## Galectin-3 (Lgals3) in Rattus norvegicus [P08699]

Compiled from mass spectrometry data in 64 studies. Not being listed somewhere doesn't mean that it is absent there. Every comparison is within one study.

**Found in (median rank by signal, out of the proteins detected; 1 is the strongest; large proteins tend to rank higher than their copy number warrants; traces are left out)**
NR8383 macrophages — rank 14 of 1300 (1 study)
NR8383 cells — rank 26 of 3700 (2 studies, 15 to 38)
bone marrow mesenchymal stromal cells — rank 290 of 7300 (1 study)
colon — rank 150 of 1800 (1 study)
cultured neuronal cells — rank 350 of 6300 (1 study)
astrocytes — rank 280 of 3700 (1 study)
bronchoalveolar lavage fluid — rank 240 of 1100 (1 study)
skin — rank 250 of 780 (1 study)
tendon — rank 130 of 220 (1 study)
C6 cells — rank 300 of 1100 (2 studies, 200 to 410)
prostate — rank 610 of 3900 (1 study)
intestinal fluid — rank 220 of 480 (1 study)
cardiomyocytes — rank 700 of 4000 (3 studies, 240 to 1600)
spleen — rank 600 of 2600 (1 study)
testis — rank 740 of 3000 (4 studies, 540 to 980)
lung — rank 990 of 5100 (3 studies, 730 to 1000)
PC12 cells — rank 860 of 3600 (3 studies, 78 to 2500)
cochlea — rank 660 of 2000 (1 study)
submandibular gland — rank 1000 of 4700 (1 study)
RCS cells — rank 940 of 3400 (1 study)
cardiomyocyte-neuron co-culture — rank 870 of 2500 (1 study)
atrial cardiomyocytes — rank 1200 of 4400 (1 study)
ovary — rank 970 of 2400 (1 study)
liver microtissues — rank 600 of 880 (1 study)
trigeminal ganglion — rank 1600 of 4800 (1 study)
spinal cord — rank 1800 of 5500 (4 studies, 300 to 4600)
kidney — rank 1700 of 5100 (5 studies, 1400 to 3500)
right atrium — rank 1900 of 5700 (1 study)
left atrium — rank 2000 of 5600 (1 study)
skeletal muscle — rank 1600 of 3400 (1 study)
liver — rank 1600 of 3400 (9 studies, middle half 1400 to 1800)
cardiac fibroblasts — rank 1500 of 2800 (1 study)
right ventricle — rank 2300 of 5300 (1 study)
neurointermediate lobe of pituitary — rank 2900 of 7400 (2 studies, 2700 to 3000)
cerebral cortex — rank 2100 of 3900 (1 study)
heart primordium — rank 3000 of 7200 (1 study)
heart — rank 2400 of 4500 (6 studies, 2400 to 3000)
heart left ventricle — rank 2200 of 3600 (2 studies, 2000 to 2500)
left ventricle — rank 2800 of 5400 (1 study)
hippocampus — rank 4300 of 8000 (3 studies, 3700 to 5100)
primitive heart tube — rank 4800 of 7100 (1 study)

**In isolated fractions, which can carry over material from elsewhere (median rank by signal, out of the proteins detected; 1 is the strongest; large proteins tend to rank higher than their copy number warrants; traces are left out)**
NR8383 macrophages, culture medium — rank 20 of 540 (1 study)
NR8383 cells, culture medium — rank 27 of 450 (1 study)
cultured neuronal cells, culture medium — rank 69 of 2900 (1 study)
PC12 cells, culture medium — rank 230 of 1600 (2 studies, 220 to 240)
L6 myoblasts, membranes — rank 1300 of 6200 (1 study)

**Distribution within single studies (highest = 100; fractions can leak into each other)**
right atrium 100, left atrium 92, right ventricle 79, left ventricle 42
spleen 100, testis 87, lung 83, liver 21, down to heart 15
testis 100, lung 90, skeletal muscle 49, kidney 15
tumor cell spheroids 100, microvascular fragment spheroids 35, angiotumoroids 31

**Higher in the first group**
MCAO with 7 days reperfusion vs sham — right cerebral cortex of adult rats — 3.3-fold (n=4)
NHE6 knockout vs wild type — hippocampus of young (1.5-month-old) male rats — 5-fold (n=7)
NHE6 knockout vs wild type — hippocampus of 8.5-month-old male rats — 6.6-fold (n=7)
6 h after oleic acid vs before treatment — lung tissue of rats — 1.6-fold (n=3)
24 h after oleic acid vs before treatment — lung tissue of rats — 2.1-fold (n=3)
cryoapplication spinal cord injury site vs intact (15 h) — spinal cord of adult Sprague-Dawley rats — 1.9-fold (n=2)

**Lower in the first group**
angiotumoroid (tumor cells plus microvascular fragments) vs tumor cell spheroid — angiotumoroids of primary rat breast tumor cells co-cultured with adipose-derived microvascular fragments in low-attachment culture vs spheroids of primary rat breast tumor cells grown in low-attachment culture — 3.2-fold (n=4)
bile acid diet (1% w/w, 10 days) vs control diet — colonic epithelial cells isolated from male Wistar Munich rats — 1.4-fold (n=5)
3 days of differentiation vs undifferentiated myoblasts — membrane-enriched fraction of rat L6 myoblast cell line differentiated into myotubes — 2-fold (n=3)
7-day myotubes vs undifferentiated myoblasts — membrane-enriched fraction of rat L6 myoblast cell line differentiated into myotubes — 1.6-fold (n=3)

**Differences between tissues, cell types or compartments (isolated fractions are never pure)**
C6 glioma cells vs astrocytes — Rattus norvegicus — quantified only in C6 glioma (n=11)
cardiac fibroblasts vs cardiomyocytes — Rattus norvegicus — 3.8-fold lower (n=3)
defect callus with scaffold vs contralateral bone, non-diabetic rats, 21 days — femoral bone tissue of rats — 1.7-fold higher (n=4)
defect callus with scaffold vs contralateral bone, diabetic rats, 21 days — femoral bone tissue of rats — 2.3-fold higher (n=4)
kidney vs lung — Rattus norvegicus — 4.2-fold lower (n=8, technical repeats)
left atrium vs left ventricle — heart tissue of rats — 2.1-fold higher (n=3)
lung vs kidney — Rattus norvegicus — 5.5-fold higher (n=4)
skeletal muscle vs liver, both fresh frozen — Rattus norvegicus — 3.5-fold higher (n=4)
leg muscle vs kidney — Rattus norvegicus — 3.4-fold higher (n=4)
testis vs liver, both fresh frozen — Rattus norvegicus — 5.5-fold higher (n=4)
testis vs kidney — Rattus norvegicus — 6.7-fold higher (n=4)
testis vs liver — Rattus norvegicus — 3.8-fold higher (n=3)